== BT_0784 Putative RNA-binding protein in Bacteroides thetaiotaomicron ==

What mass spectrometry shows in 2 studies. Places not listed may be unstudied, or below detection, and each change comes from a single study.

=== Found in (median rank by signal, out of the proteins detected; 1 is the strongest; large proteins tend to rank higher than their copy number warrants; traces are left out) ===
* cultured cells [rank 480 of 2000 (2 studies, 340 to 620)]

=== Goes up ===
* rokA (glucokinase) deletion vs wild type [whole cells of Bacteroides thetaiotaomicron VPI-5482]: 9.2× (n=5)
* rokA deletion in ppGpp0 background vs ppGpp0 alone [whole cells of Bacteroides thetaiotaomicron VPI-5482]: 2.6× (n=6)

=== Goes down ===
* mucin vs glucose as sole carbon source [Bacteroides thetaiotaomicron VPI-5482 cultures in minimal medium]: 4.5× (n=3)
* soy protein vs glucose as sole carbon source [Bacteroides thetaiotaomicron VPI-5482 cultures in minimal medium]: quantified only in Glucose (n=3)
* egg-white protein vs yeast protein as sole carbon source [Bacteroides thetaiotaomicron VPI-5482 cultures in minimal medium]: quantified only in Yeast protein (n=4)
* ppGpp0 in rokA deletion vs rokA deletion alone [whole cells of Bacteroides thetaiotaomicron VPI-5482]: 2.1× (n=5)